## Homo sapiens ERP44 (Endoplasmic reticulum resident protein 44) (entries 1 to 255 of 1276)

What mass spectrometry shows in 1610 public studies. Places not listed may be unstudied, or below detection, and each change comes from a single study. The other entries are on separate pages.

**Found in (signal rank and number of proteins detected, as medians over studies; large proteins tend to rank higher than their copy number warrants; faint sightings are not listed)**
induced hepatocytes — #130 of 5900 (1 study)
BJ fibroblasts — #88 of 2500 (1 study)
chorionic villi — #85 of 1100 (2 studies, 57 to 110)
choroid plexus organoids — #240 of 6300 (1 study)
tumor-associated macrophages — #220 of 4700 (2 studies, 170 to 270)
hTERT-BJ-5ta fibroblasts — #170 of 2300 (1 study)
astrocytes (Homo sapiens with Human immunodeficiency virus 1 with Severe acute respiratory syndrome coronavirus 2) — #270 of 5600 (1 study)
EBC-1 cells — #260 of 5000 (2 studies, 150 to 360)
RH36 cells — #240 of 4300 (1 study)
UPMM2 cells — #200 of 3000 (1 study)
placenta — #150 of 1600 (3 studies, 110 to 200)
OE19 cells — #210 of 3200 (1 study)
HBLAK cells — #190 of 2400 (1 study)
N/TERT-1 keratinocytes — #320 of 6900 (1 study)
astrocytes (Homo sapiens with Severe acute respiratory syndrome coronavirus 2) — #290 of 5600 (1 study)
LS1034 cells — #350 of 7900 (1 study)
prostate cancer cells — #330 of 7100 (3 studies, 260 to 960)
aortic smooth muscle cells — #300 of 5300 (1 study)
THP-1 cells (Homo sapiens with Semliki Forest virus) — #290 of 4900 (1 study)
intestinal organoid monolayers (Homo sapiens with microbial community) — #330 of 6300 (1 study)
UPMM3 cells — #240 of 3200 (1 study)
pericytes (Homo sapiens with Human immunodeficiency virus 1 with Severe acute respiratory syndrome coronavirus 2) — #340 of 6500 (1 study)
placenta barrier model — #350 of 7000 (1 study)
cultured adipocytes — #330 of 6000 (1 study)
pericytes (Homo sapiens with Severe acute respiratory syndrome coronavirus 2) — #350 of 6500 (1 study)
SK-MEL-239 cells — #300 of 4700 (1 study)
WM239A cells — #370 of 7200 (1 study)
fibroblasts (Homo sapiens with Human betaherpesvirus 5) — #380 of 6900 (1 study)
bone marrow plasma cells — #320 of 4900 (2 studies, 170 to 470)
stem cell-derived cardiomyocyte aggregates — #290 of 4000 (1 study)
pancreatic neuroendocrine neoplasm — #390 of 7000 (1 study)
blood outgrowth endothelial cells — #430 of 8300 (1 study)
HFFF2 cells (Homo sapiens with Human betaherpesvirus 5) — #390 of 6800 (1 study)
THP-1 cells (Homo sapiens with Mycobacterium marinum) — #260 of 3100 (1 study)
JJN-3 cells — #430 of 8400 (1 study)
RD cells — #420 of 7700 (2 studies, 370 to 460)
monocyte-derived macrophages — #300 of 3900 (10 studies, middle half 240 to 420)
lymphoma cell lines — #470 of 9100 (1 study)
liver endothelial cells — #460 of 8400 (1 study)
pancreatic β-like cell spheroids — #240 of 2400 (1 study)
skin organoid epidermis — #420 of 7100 (1 study)
SW1463 cells — #470 of 8600 (1 study)
endothelial colony forming cells — #460 of 8300 (1 study)
macrophages — #310 of 3600 (2 studies, 150 to 460)
pancreatic duct-like organoids — #370 of 5200 (2 studies, 220 to 510)
SCC-25 cells — #290 of 3300 (1 study)
rectal cancer — #320 of 4000 (1 study)
exocrine pancreas — #390 of 5800 (2 studies, 210 to 570)
SaOS-2 cells — #430 of 7000 (1 study)
KYSE-270 cells — #470 of 8300 (1 study)
microglia — #440 of 7200 (1 study)
cytotrophoblast progenitor cells — #280 of 2900 (1 study)
hESC-derived organoids — #450 of 7200 (1 study)
SCaBER cells — #390 of 5400 (1 study)
DKFZ-BT66 cells — #400 of 5700 (1 study)
SD-1 cells — #400 of 5700 (1 study)
endometrium — #340 of 4000 (1 study)
mammary epithelial and breast cancer cell lines — #350 of 4300 (1 study)
QH cells — #320 of 3500 (1 study)
hepatic stellate cells — #430 of 6400 (1 study)
coronary artery endothelial cells — #340 of 3900 (4 studies, 180 to 470)
primary hepatocytes — #380 of 4900 (3 studies, 350 to 580)
cardiac endothelial cells — #500 of 8400 (1 study)
SU.86.86 cells — #490 of 7900 (1 study)
RMG-1 cells — #280 of 2500 (1 study)
Mono-Mac-6 cells — #420 of 6000 (1 study)
MM6 cells — #420 of 5900 (1 study)
CD4+ CAR-T cells — #390 of 5100 (1 study)
ovarian tumor — #470 of 7300 (3 studies, 390 to 790)
enteroids — #440 of 6300 (1 study)
CuFi-5 cells — #340 of 3700 (1 study)
2-cell embryo — #440 of 6100 (1 study)
alveolar type 2 epithelial cells — #280 of 2600 (1 study)
LP-1 cells — #510 of 8100 (1 study)
low-density neutrophils — #320 of 3200 (1 study)
AML blasts — #430 of 5800 (2 studies, 340 to 520)
prostate cancer organoids — #480 of 7100 (1 study)
bone marrow mesenchymal stromal cells — #400 of 4800 (2 studies, 280 to 510)
AGS cells — #410 of 5300 (3 studies, 310 to 420)
CHLA-266 cells — #300 of 2700 (1 study)
valve interstitial cells — #500 of 7600 (1 study)
pancreatic tumor epithelium — #330 of 3200 (1 study)
MNT-1 cells — #450 of 5800 (2 studies, 320 to 580)
acute myeloid leukemia cells — #390 of 4300 (1 study)
articular chondrocytes — #500 of 7200 (1 study)
pancreas — #350 of 3600 (6 studies, 240 to 530)
kidney endothelial cells — #550 of 8500 (1 study)
gastric cancer cell lines — #510 of 7500 (1 study)
temporal artery — #390 of 4200 (1 study)
pericytes — #480 of 6500 (1 study)
lung endothelial cells — #550 of 8500 (1 study)
aortic endothelial cells — #470 of 6100 (2 studies, 460 to 490)
pancreatic islets — #410 of 4700 (3 studies, 290 to 560)
adrenal gland — #480 of 6300 (3 studies, 400 to 3100)
colon goblet cells — #500 of 6800 (1 study)
cultured cancer cells — #560 of 8300 (1 study)
brain endothelial cells — #560 of 8500 (1 study)
VL-17A cells — #480 of 6100 (1 study)
N/TERT keratinocytes — #420 of 4700 (1 study)
brain microvascular endothelial cells — #430 of 4900 (5 studies, 360 to 760)
OECM-1 cells — #510 of 6700 (1 study)
22Rv1 cells — #440 of 5100 (9 studies, middle half 340 to 680)
MM.1S cells — #470 of 5600 (8 studies, middle half 370 to 640)
lentoid bodies — #580 of 8700 (1 study)
leukemic stem/progenitor cells — #550 of 7800 (1 study)
ML-2 cells — #480 of 5800 (1 study)
MOLM-13 cells — #440 of 4800 (4 studies, 420 to 520)
monocytes (Homo sapiens with Zika virus) — #330 of 2800 (1 study)
BeWo b30 cells — #400 of 4000 (1 study)
KG-1a cells — #490 of 6000 (1 study)
1411H cells — #290 of 2100 (1 study)
OPM-2 cells — #570 of 8100 (1 study)
fibroblasts (Homo sapiens with human cytomegalovirus) — #520 of 6600 (1 study)
OKF6/TERT1 cells — #410 of 4100 (1 study)
H4 cells — #460 of 5100 (1 study)
gingival fibroblasts (Homo sapiens with Human alphaherpesvirus 1) — #460 of 5200 (1 study)
iPSC-derived endothelial cells — #530 of 6700 (1 study)
AML cells — #500 of 5800 (4 studies, 440 to 1400)
differentiated neural progenitor cells — #500 of 5900 (1 study)
intestinal epithelial cell monolayers — #480 of 5500 (1 study)
germinal vesicle oocytes — #510 of 6000 (1 study)
oocytes — #280 of 1900 (1 study)
GAMG cells — #540 of 7000 (2 studies, 470 to 620)
limbal epithelial stem cells — #420 of 4100 (1 study)
TT cells — #590 of 8100 (1 study)
vertebra — #500 of 5700 (1 study)
HFFF-TERT fibroblasts (Homo sapiens with human cytomegalovirus) — #500 of 5800 (1 study)
OCI-AML2 cells — #480 of 5200 (2 studies, 400 to 560)
honeycomb cyst airway — #390 of 3500 (1 study)
HFF-1 cells (Homo sapiens with Human betaherpesvirus 5) — #470 of 5100 (1 study)
decidua — #290 of 1900 (1 study)
OV231 cells — #570 of 7200 (1 study)
WI-38 cells — #340 of 2500 (1 study)
occipital artery — #440 of 4200 (1 study)
THP-1 macrophages — #380 of 3200 (11 studies, middle half 320 to 430)
placental villi — #390 of 3200 (1 study)
ileum — #400 of 3500 (1 study)
pancreatic tumor — #490 of 5100 (4 studies, 410 to 510)
HUVEC — #530 of 6000 (7 studies, 430 to 750)
colorectal adenoma — #490 of 5200 (2 studies, 390 to 600)
iPSC-derived retinal pigment epithelium — #600 of 7600 (1 study)
colon mucosa — #420 of 3700 (4 studies, 320 to 560)
Tig120 fibroblasts — #410 of 3500 (1 study)
Merkel cell carcinoma xenograft tumor (Homo sapiens with Mus musculus) — #720 of 11000 (1 study)
HFF-1 cells (Homo sapiens with Monkeypox virus) — #380 of 3000 (1 study)
blood — #410 of 3400 (1 study)
vertebra bone marrow — #520 of 5400 (1 study)
cartilage chondrocytes — #390 of 3100 (1 study)
Huh7 cells (Homo sapiens with SARS coronavirus) — #560 of 6500 (1 study)
fibroblasts — #530 of 5700 (6 studies, 280 to 1200)
liver sinusoidal endothelial cells — #580 of 6800 (1 study)
K029A cells — #570 of 6600 (1 study)
iPSC-derived midbrain dopaminergic neurons — #580 of 6800 (2 studies, 520 to 640)
THP-1 cells — #470 of 4400 (20 studies, middle half 390 to 620)
differentiated neurons — #400 of 3200 (1 study)
liver metastasis — #590 of 7000 (1 study)
epidermal keratinocytes — #380 of 2900 (3 studies, 380 to 650)
coronary artery smooth muscle cells — #430 of 3600 (2 studies, 380 to 470)
liver spheroids — #430 of 3700 (2 studies, 350 to 520)
EA.hy926 cells — #630 of 7900 (2 studies, 420 to 850)
HCC1937 cells — #460 of 4100 (1 study)
pelvis — #530 of 5400 (1 study)
circulating osteoprogenitor cells — #380 of 2900 (1 study)
SiHa cells (Homo sapiens with Human papillomavirus type 16) — #450 of 3900 (1 study)
Hep3B2.1-7 cells — #590 of 6600 (1 study)
MV4-11 cells — #580 of 6300 (6 studies, 170 to 920)
SK-MEL-28 cells — #610 of 7000 (2 studies, 590 to 620)
cholangiocytes — #630 of 7500 (1 study)
THP-1 macrophages (Homo sapiens with Vaccinia virus) — #620 of 7200 (1 study)
PLB-985 cells — #560 of 5900 (1 study)
iPSC-derived myoblasts — #560 of 5700 (1 study)
CD8+ CAR-T cells — #590 of 6400 (1 study)
HFF cells infected with parasites (Toxoplasma gondii with Homo sapiens) — #470 of 4000 (1 study)
dental pulp stem cells — #490 of 4400 (1 study)
Huh7 cells (Homo sapiens with MERS coronavirus) — #610 of 6900 (1 study)
U251 cells — #550 of 5400 (3 studies, 530 to 590)
pleura — #550 of 5500 (1 study)
monocyte-derived mature dendritic cells (Homo sapiens with Human alphaherpesvirus 2) — #460 of 3900 (1 study)
HSC-6 cells — #420 of 3200 (1 study)
liver — #510 of 4700 (21 studies, middle half 480 to 580)
organotypic epidermis — #610 of 6700 (1 study)
H226 cells — #420 of 3100 (1 study)
OCI-AML3 cells — #490 of 4300 (3 studies, 390 to 770)
H1792 cells — #400 of 2900 (1 study)
skin tumor — #600 of 6500 (1 study)
stem cell-derived islets — #520 of 4700 (1 study)
HFFF2 cells — #620 of 6700 (1 study)
urothelial cells (Homo sapiens with BK polyomavirus) — #660 of 7500 (1 study)
internal thoracic artery endothelial cells — #420 of 3000 (1 study)
olfactory neuroepithelial cells — #420 of 2900 (1 study)
HK-2 cells — #530 of 4600 (2 studies, 420 to 630)
mesenchymal stem cells — #540 of 4800 (4 studies, 280 to 930)
peripheral blood AML blasts — #580 of 5500 (1 study)
SF188 cells — #410 of 2800 (1 study)
HL-60 cells — #530 of 4600 (6 studies, 320 to 1100)
lung adenocarcinoma cells — #590 of 5600 (3 studies, 400 to 720)
cervical squamous cell carcinoma cells — #630 of 6300 (1 study)
astrocytes — #500 of 4000 (3 studies, 400 to 520)
peripheral blood leukemia cells — #600 of 5600 (3 studies, 540 to 740)
granulosa cells — #500 of 4000 (4 studies, 420 to 740)
BJ-5ta cells — #640 of 6400 (1 study)
MFM223 and MDA-MB-231 cells — #670 of 6900 (1 study)
LS180 cells — #830 of 11000 (1 study)
BxPC-3 cells — #470 of 3300 (3 studies, 460 to 470)
pancreatic cancer cells — #650 of 6300 (3 studies, 440 to 780)
pelvis bone marrow — #600 of 5500 (1 study)
mature monocyte-derived dendritic cells (Homo sapiens with human herpesvirus 1) — #500 of 3800 (1 study)
head and neck squamous cell carcinoma tumor — #790 of 9200 (1 study)
OCI-AML5 cells — #630 of 5900 (1 study)
monocytes — #440 of 2900 (4 studies, 250 to 660)
hepatic progenitor cells — #480 of 3400 (1 study)
KG-1 cells — #640 of 6000 (1 study)
iPSC-derived macrophages — #560 of 4500 (4 studies, 300 to 670)
lung alveoli — #340 of 1700 (1 study)
SGBS preadipocytes — #430 of 2600 (1 study)
SCC61 cells — #480 of 3300 (1 study)
Calu-3 cells — #720 of 7400 (2 studies, 640 to 810)
hepatocyte-like cells — #480 of 3300 (1 study)
osteoblasts — #710 of 7100 (1 study)
melanoma — #720 of 7300 (3 studies, 320 to 1500)
MDA-MB-415 cells — #530 of 4000 (1 study)
iPSC-derived cardioids — #570 of 4600 (1 study)
testicular peritubular cells — #430 of 2600 (2 studies, 270 to 590)
MAST109 cells — #790 of 8700 (1 study)
Mast97 cells — #790 of 8700 (1 study)
Huh7 cells (Homo sapiens with Severe acute respiratory syndrome coronavirus 2) — #650 of 5900 (2 studies, 620 to 680)
H460 cells — #590 of 4800 (2 studies, 560 to 620)
carotid artery — #400 of 2200 (1 study)
ovarian carcinoma — #570 of 4400 (1 study)
NCH82 cells — #440 of 2600 (1 study)
placental villi (Homo sapiens with Zika virus) — #490 of 3200 (1 study)
bladder cancer cell lines — #600 of 4900 (1 study)
MEL202 R625G-DEG cells — #770 of 7900 (1 study)
platelets — #490 of 3100 (7 studies, 180 to 900)
Hs68 cells — #300 of 1200 (1 study)
blastocyst — #660 of 5800 (1 study)
dermal fibroblasts — #640 of 5300 (10 studies, middle half 420 to 790)
epithelium overlying fibroblastic foci — #440 of 2500 (1 study)
mobilized peripheral blood CD34+ cells — #800 of 8300 (1 study)
proximal tubular epithelial cells — #700 of 6400 (1 study)
urothelial cells — #760 of 7500 (1 study)
Huh7 cells — #710 of 6500 (14 studies, middle half 610 to 820)
MD55A3 cells — #770 of 7700 (1 study)
NCI-H292 cells — #400 of 2000 (1 study)
keratinocytes — #560 of 4100 (6 studies, 440 to 690)
iPSC-derived astrocytes — #730 of 6800 (4 studies, 140 to 850)
small airway — #450 of 2600 (1 study)
BT-20 cells — #690 of 6000 (2 studies, 450 to 930)
neutrophils — #490 of 3100 (4 studies, 340 to 690)
trophoblast stem cells — #640 of 5200 (2 studies, 600 to 690)
oral squamous cell carcinoma — #600 of 4600 (1 study)
neurons — #680 of 5800 (1 study)
iPSC-derived microglia — #620 of 4800 (4 studies, 220 to 1200)
glioma stem cells — #750 of 7000 (3 studies, 660 to 970)
iPSC-derived cardiac cells — #740 of 6800 (1 study)